# CELE_T01G5.1 (Protein kinase domain-containing protein), Caenorhabditis elegans [O18008]

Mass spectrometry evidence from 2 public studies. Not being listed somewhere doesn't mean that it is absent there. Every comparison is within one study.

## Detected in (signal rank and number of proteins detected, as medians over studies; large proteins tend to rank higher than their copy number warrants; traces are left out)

* whole animal [#3500 of 6000 (1 study)]
* young adult [#3800 of 5400 (1 study)]

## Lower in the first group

* ufd-3 mutant vs wild type [whole Caenorhabditis elegans worms]: 1.6× (n=3)
* cisplatin (300 ug/ml, 6 h) vs untreated, in sek-1 mutants [1-day-old adult Caenorhabditis elegans sek-1 mutant worms]: 1.4× (n=4)